Escherichia coli iscX (Protein IscX) [P0C0L9]

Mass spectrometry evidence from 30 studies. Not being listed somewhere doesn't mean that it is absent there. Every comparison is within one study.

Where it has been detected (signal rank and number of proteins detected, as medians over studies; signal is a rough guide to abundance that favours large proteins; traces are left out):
* cultured cells | rank 980 of 1900 (21 studies, middle half 700 to 1100)
* cultured cells (Escherichia coli with Eggerthella lenta) | rank 910 of 1300 (1 study)
* cultured cells (Escherichia coli with Escherichia virus T7) | rank 1900 of 2700 (1 study)
* biofilm (Proteus mirabilis with Escherichia coli) | rank 3300 of 5300 (1 study)
* biofilm (Proteus mirabilis with Escherichia coli with Enterococcus faecalis) | rank 3500 of 5700 (1 study)

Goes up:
* 90 min outgrowth vs stationary phase (0 min) — Escherichia coli K-12 cells growing in LB — 4-fold (n=2)
* nitroxoline-resistant mutant M7 vs wild type — Escherichia coli ATCC 25922 grown to early stationary phase in Mueller-Hinton broth — 1.5-fold (n=4)
* nitroxoline-resistant mutant M10 vs wild type — Escherichia coli ATCC 25922 grown to early stationary phase in Mueller-Hinton broth — 2.2-fold (n=4)
* 5x rnpA49 amplification vs rnpA49 parent, both at 30 C — Escherichia coli K-12 MG1655 cultures — 1.4-fold (n=2)
* Resc4 expression vs natural metC expression — soluble fraction of E. coli delta metC cells grown in minimal medium to stationary phase — 1.8-fold (n=3)

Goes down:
* fur deletion vs wild type, anaerobic growth — Escherichia coli K-12 MG1655 cells grown in MOPS glucose minimal medium — 2.7-fold (n=3)
* fur deletion vs wild type, aerobic growth — Escherichia coli K-12 MG1655 cells grown in MOPS glucose minimal medium — 2.6-fold (n=3)
* early stationary phase vs exponential phase — Escherichia coli K-12 DH5α cells grown in M9LB medium — 1.6-fold (n=3)